## RHTO_06254 Histidinol-phosphate transaminase in Rhodotorula toruloides [M7X2E6]

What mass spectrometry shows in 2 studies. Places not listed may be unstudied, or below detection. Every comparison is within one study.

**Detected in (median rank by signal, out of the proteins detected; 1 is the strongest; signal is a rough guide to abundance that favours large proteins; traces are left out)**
cultured cells — rank 730 of 3000 (2 studies, 440 to 1000)

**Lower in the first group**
120 h stationary phase vs 48 h exponential phase [Rhodotorula toruloides cells grown on xylose in batch bioreactors]: 1.9× (n=3)
168 h late stationary phase vs 48 h exponential phase [Rhodotorula toruloides cells grown on xylose in batch bioreactors]: 2.4× (n=3)